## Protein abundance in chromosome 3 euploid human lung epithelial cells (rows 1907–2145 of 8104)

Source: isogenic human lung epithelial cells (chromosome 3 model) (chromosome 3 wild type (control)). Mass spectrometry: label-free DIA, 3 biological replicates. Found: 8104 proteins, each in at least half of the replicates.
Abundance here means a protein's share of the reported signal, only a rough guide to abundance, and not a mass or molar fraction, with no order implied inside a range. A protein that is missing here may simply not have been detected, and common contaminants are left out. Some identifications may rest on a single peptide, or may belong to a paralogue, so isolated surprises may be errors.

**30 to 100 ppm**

| Symbol | Protein name |
| --- | --- |
| ACAD9 | Complex I assembly factor ACAD9, mitochondrial |
| ACBD3 | Golgi resident protein GCP60 |
| ADPRS | ADP-ribosylhydrolase ARH3 |
| AHCYL1 | S-adenosylhomocysteine hydrolase-like protein 1 |
| AIP | AH receptor-interacting protein |
| AKR1B10 | Aldo-keto reductase family 1 member B10 |
| ANKFY1 | Rabankyrin-5 |
| ANKHD1 | Ankyrin repeat and KH domain-containing protein 1 |
| AP2A2 | AP-2 complex subunit alpha-2 |
| AP3B1 | AP-3 complex subunit beta-1 |
| AQR | RNA helicase aquarius |
| ARL1 | ADP-ribosylation factor-like protein 1 |
| ASF1B | Histone chaperone ASF1B |
| ATAD1 | Outer mitochondrial transmembrane helix translocase |
| ATP2B4 | Plasma membrane calcium-transporting ATPase 4 |
| ATP5MJ | ATP synthase F(0) complex subunit j, mitochondrial |
| BACC1 | BPTF-associated chromatin complex component 1 |
| BAG2 | BAG family molecular chaperone regulator 2 |
| BCL2L13 | Bcl-2-like protein 13 |
| BRI3BP | BRI3-binding protein |
| CAB39 | Calcium-binding protein 39 |
| CAT | Catalase |
| CCDC47 | PAT complex subunit CCDC47 |
| CD109 | CD109 antigen |
| CD2AP | CD2-associated protein |
| CDC73 | Parafibromin |
| CES2 | Cocaine esterase |
| CGGBP1 | CGG triplet repeat-binding protein 1 |
| CGN | Cingulin |
| CHMP1A | Charged multivesicular body protein 1a |
| CISD1 | CDGSH iron-sulfur domain-containing protein 1 |
| CNN3 | Calponin-3 |
| COA7 | Cytochrome c oxidase assembly factor 7 |
| COL17A1 | Collagen alpha-1(XVII) chain |
| COPS2 | COP9 signalosome complex subunit 2 |
| COPS7B | COP9 signalosome complex subunit 7b |
| CPSF3 | Cleavage and polyadenylation specificity factor subunit 3 |
| CSRP1 | Cysteine and glycine-rich protein 1 |
| CSTF3 | Cleavage stimulation factor subunit 3 |
| CTNNA2 | Catenin alpha-2 |
| CUL2 | Cullin-2 |
| DDX19A | ATP-dependent RNA helicase DDX19A |
| DDX56 | Probable ATP-dependent RNA helicase DDX56 |
| DIMT1 | Dimethyladenosine transferase |
| DNASE2 | Deoxyribonuclease-2-alpha |
| DNMT1 | DNA (cytosine-5)-methyltransferase 1 |
| DYNC1LI2 | Cytoplasmic dynein 1 light intermediate chain 2 |
| EHD2 | EH domain-containing protein 2 |
| EIF2AK2 | Interferon-induced, double-stranded RNA-activated protein kinase |
| EIF2B4 | Translation initiation factor eIF2B subunit delta |
| EIF2B5 | Translation initiation factor eIF2B subunit epsilon |
| EIF4A2 | Eukaryotic initiation factor 4A-II |
| EIF4E2 | Eukaryotic translation initiation factor 4E type 2 |
| EMC2 | ER membrane protein complex subunit 2 |
| EML4 | Echinoderm microtubule-associated protein-like 4 |
| EXOSC3 | Exosome complex component RRP40 |
| EXOSC7 | Exosome complex component RRP42 |
| FIP1L1 | Pre-mRNA 3'-end-processing factor FIP1 |
| FKBP8 | Peptidyl-prolyl cis-trans isomerase FKBP8 |
| FKBP9 | Peptidyl-prolyl cis-trans isomerase FKBP9 |
| FOXK1 | Forkhead box protein K1 |
| GCLC | Glutamate--cysteine ligase catalytic subunit |
| GFPT1 | Glutamine--fructose-6-phosphate aminotransferase [isomerizing] 1 |
| GMPPA | Mannose-1-phosphate guanylyltransferase regulatory subunit alpha |
| GMPPB | Mannose-1-phosphate guanylyltransferase catalytic subunit beta |
| GNA11 | Guanine nucleotide-binding protein subunit alpha-11 |
| GNG5 | Guanine nucleotide-binding protein G(I)/G(S)/G(O) subunit gamma-5 |
| GNL1 | Guanine nucleotide-binding protein-like 1 |
| GSDME | Gasdermin-E |
| GSTM3 | Glutathione S-transferase Mu 3 |
| GTF2F1 | General transcription factor IIF subunit 1 |
| GTF2F2 | General transcription factor IIF subunit 2 |
| GYS1 | Glycogen [starch] synthase, muscle |
| HCCS | Holocytochrome c-type synthase |
| HEXA | Beta-hexosaminidase subunit alpha |
| HGS | Hepatocyte growth factor-regulated tyrosine kinase substrate |
| HMBS | Porphobilinogen deaminase |
| HSPA14 | Heat shock 70 kDa protein 14 |
| ILKAP | Integrin-linked kinase-associated serine/threonine phosphatase 2C |
| IRF3 | Interferon regulatory factor 3 |
| IWS1 | Protein IWS1 homolog |
| KIF4A | Chromosome-associated kinesin KIF4A |
| KLHL6 | Kelch-like protein 6 |
| LACTB2 | Endoribonuclease LACTB2 |
| LGALS3BP | Galectin-3-binding protein |
| LIMD1 | LIM domain-containing protein 1 |
| LIMS1 | LIM and senescent cell antigen-like-containing domain protein 1 |
| LRRC1 | Leucine-rich repeat-containing protein 1 |
| LSM2 | U6 snRNA-associated Sm-like protein LSm2 |
| LZIC | Protein LZIC |
| MACF1 | Microtubule-actin cross-linking factor 1, isoforms 1/2/3/4/5 |
| MAK16 | Protein MAK16 homolog |
| MAP2K2 | Dual specificity mitogen-activated protein kinase kinase 2 |
| MFAP1 | Microfibrillar-associated protein 1 |
| MICALL1 | MICAL-like protein 1 |
| MISP | Mitotic interactor and substrate of PLK1 |
| MIX23 | Protein MIX23 |
| MOCS3 | Adenylyltransferase and sulfurtransferase MOCS3 |
| MRPL15 | Large ribosomal subunit protein uL15m |
| MRPL21 | Large ribosomal subunit protein bL21m |
| MRPL46 | Large ribosomal subunit protein mL46 |
| MRPL58 | Large ribosomal subunit protein mL62 |
| MRPS17 | Small ribosomal subunit protein uS17m |
| MRPS18A | Large ribosomal subunit protein mL66 |
| MRPS25 | Small ribosomal subunit protein mS25 |
| MRPS9 | Small ribosomal subunit protein uS9m |
| MVK | Mevalonate kinase |
| MYCBP | c-Myc-binding protein |
| MYO5B | Unconventional myosin-Vb |
| NDUFV1 | NADH dehydrogenase [ubiquinone] flavoprotein 1, mitochondrial |
| NELFE | Negative elongation factor E |
| NENF | Neudesin |
| NFU1 | NFU1 iron-sulfur cluster scaffold homolog, mitochondrial |
| NFYB | Nuclear transcription factor Y subunit beta |
| NHLRC2 | NHL repeat-containing protein 2 |
| NIP7 | 60S ribosome subunit biogenesis protein NIP7 homolog |
| NLE1 | Notchless protein homolog 1 |
| NNT | NAD(P) transhydrogenase, mitochondrial |
| NOL10 | Nucleolar protein 10 |
| NOL11 | Nucleolar protein 11 |
| NPC1 | NPC intracellular cholesterol transporter 1 |
| NTHL1 | Endonuclease III-like protein 1 |
| NTPCR | Cancer-related nucleoside-triphosphatase |
| NUBP2 | Cytosolic Fe-S cluster assembly factor NUBP2 |
| NUDCD1 | NudC domain-containing protein 1 |
| NUP160 | Nuclear pore complex protein Nup160 |
| NUP188 | Nucleoporin NUP188 |
| NUP37 | Nucleoporin Nup37 |
| NXF1 | Nuclear RNA export factor 1 |
| OAS3 | 2'-5'-oligoadenylate synthase 3 |
| OSBP | Oxysterol-binding protein 1 |
| OSGEP | tRNA N6-adenosine threonylcarbamoyltransferase |
| OXCT1 | Succinyl-CoA:3-ketoacid coenzyme A transferase 1, mitochondrial |
| P4HA2 | Prolyl 4-hydroxylase subunit alpha-2 |
| PACSIN2 | Protein kinase C and casein kinase substrate in neurons protein 2 |
| PAF1 | RNA polymerase II-associated factor 1 homolog |
| PAXX | Protein PAXX |
| PCYT1A | Choline-phosphate cytidylyltransferase A |
| PDLIM4 | PDZ and LIM domain protein 4 |
| PFN2 | Profilin-2 |
| PGP | Glycerol-3-phosphate phosphatase |
| PGRMC2 | Membrane-associated progesterone receptor component 2 |
| PITRM1 | Presequence protease, mitochondrial |
| PKP1 | Plakophilin-1 |
| PML | Protein PML |
| POLR2B | DNA-directed RNA polymerase II subunit RPB2 |
| POLR2C | DNA-directed RNA polymerase II subunit RPB3 |
| POLR2F | DNA-directed RNA polymerases I, II, and III subunit RPABC2 |
| POLR2K | DNA-directed RNA polymerases I, II, and III subunit RPABC4 |
| PON2 | Serum paraoxonase/arylesterase 2 |
| PPA2 | Inorganic pyrophosphatase 2, mitochondrial |
| PPIC | Peptidyl-prolyl cis-trans isomerase C |
| PPIE | Peptidyl-prolyl cis-trans isomerase E |
| PPT1 | Palmitoyl-protein thioesterase 1 |
| PRKAG1 | 5'-AMP-activated protein kinase subunit gamma-1 |
| PRKAR1A | cAMP-dependent protein kinase type I-alpha regulatory subunit |
| PRPF3 | U4/U6 small nuclear ribonucleoprotein Prp3 |
| PRPF6 | Pre-mRNA-processing factor 6 |
| PRPS1 | Ribose-phosphate pyrophosphokinase 1 |
| PTGFRN | Prostaglandin F2 receptor negative regulator |
| PTPN2 | Tyrosine-protein phosphatase non-receptor type 2 |
| PTRH2 | Peptidyl-tRNA hydrolase 2, mitochondrial |
| PUS7 | Pseudouridylate synthase 7 homolog |
| QDPR | Dihydropteridine reductase |
| QTRT1 | Queuine tRNA-ribosyltransferase catalytic subunit 1 |
| RAB32 | Ras-related protein Rab-32 |
| RAB5B | Ras-related protein Rab-5B |
| RAD50 | DNA repair protein RAD50 |
| RALA | Ras-related protein Ral-A |
| RAMAC | RNA guanine-N7 methyltransferase activating subunit |
| RB1 | Retinoblastoma-associated protein |
| RBBP7 | Histone-binding protein RBBP7 |
| RBM28 | RNA-binding protein 28 |
| RCN2 | Reticulocalbin-2 |
| RHOA | Transforming protein RhoA |
| RPE | Ribulose-phosphate 3-epimerase |
| RPS6KA1 | Ribosomal protein S6 kinase alpha-1 |
| RRP15 | RRP15-like protein |
| RTF1 | RNA polymerase-associated protein RTF1 homolog |
| SCAF8 | SR-related and CTD-associated factor 8 |
| SCAMP3 | Secretory carrier-associated membrane protein 3 |
| SEC24A | Protein transport protein Sec24A |
| SEC63 | Translocation protein SEC63 homolog |
| SGPL1 | Sphingosine-1-phosphate lyase 1 |
| SHTN1 | Shootin-1 |
| SLC25A10 | Mitochondrial dicarboxylate carrier |
| SLC25A12 | Electrogenic aspartate/glutamate antiporter SLC25A12, mitochondrial |
| SLC25A22 | Mitochondrial glutamate carrier 1 |
| SLC27A4 | Long-chain fatty acid transport protein 4 |
| SLC30A7 | Zinc transporter 7 |
| SLC35B2 | Adenosine 3'-phospho 5'-phosphosulfate transporter 1 |
| SLC7A1 | High affinity cationic amino acid transporter 1 |
| SMAP | Small acidic protein |
| SMARCA4 | SWI/SNF-related matrix-associated actin-dependent regulator of chromatin subfamily A member 4 |
| SMARCA5 | SWI/SNF-related matrix-associated actin-dependent regulator of chromatin subfamily A member 5 |
| SMC4 | Structural maintenance of chromosomes protein 4 |
| SNRPB2 | U2 small nuclear ribonucleoprotein B'' |
| SOWAHC | Ankyrin repeat domain-containing protein SOWAHC |
| SPCS3 | Signal peptidase complex subunit 3 |
| SQSTM1 | Sequestosome-1 |
| SRPRB | Signal recognition particle receptor subunit beta |
| SUMF2 | Inactive C-alpha-formylglycine-generating enzyme 2 |
| SUPV3L1 | ATP-dependent RNA helicase SUPV3L1, mitochondrial |
| TAGLN | Transgelin |
| TAPBP | Tapasin |
| TBL2 | Transducin beta-like protein 2 |
| TBRG4 | FAST kinase domain-containing protein 4 |
| TEX264 | Testis-expressed protein 264 |
| THOC3 | THO complex subunit 3 |
| TIMM9 | Mitochondrial import inner membrane translocase subunit Tim9 |
| TIPRL | TIP41-like protein |
| TLK1 | Serine/threonine-protein kinase tousled-like 1 |
| TMA7 | Translation machinery-associated protein 7 |
| TMED9 | Transmembrane emp24 domain-containing protein 9 |
| TMEM205 | Transmembrane protein 205 |
| TMEM214 | Transmembrane protein 214 |
| TMX2 | Thioredoxin-related transmembrane protein 2 |
| TNS4 | Tensin-4 |
| TRAM1 | Translocating chain-associated membrane protein 1 |
| TRIR | Telomerase RNA component interacting RNase |
| TRRAP | Transformation/transcription domain-associated protein |
| TWNK | Twinkle mtDNA helicase |
| TXNRD1 | Thioredoxin reductase 1, cytoplasmic |
| TXNRD2 | Thioredoxin reductase 2, mitochondrial |
| UBE2E3 | Ubiquitin-conjugating enzyme E2 E3 |
| UBE2Z | Ubiquitin-conjugating enzyme E2 Z |
| UBXN7 | UBX domain-containing protein 7 |
| USP7 | Ubiquitin carboxyl-terminal hydrolase 7 |
| USP9X | Ubiquitin carboxyl-terminal hydrolase 9X |
| UTP15 | U3 small nucleolar RNA-associated protein 15 homolog |
| UTP18 | U3 small nucleolar RNA-associated protein 18 homolog |
| VAMP2 | Vesicle-associated membrane protein 2 |
| VPS53 | Vacuolar protein sorting-associated protein 53 homolog |
| VRK1 | Serine/threonine-protein kinase VRK1 |
| XRCC4 | DNA repair protein XRCC4 |
| YTHDF2 | YTH domain-containing family protein 2 |
| ZC3H14 | Zinc finger CCCH domain-containing protein 14 |
| ZC3H15 | Zinc finger CCCH domain-containing protein 15 |
| ZMPSTE24 | CAAX prenyl protease 1 homolog |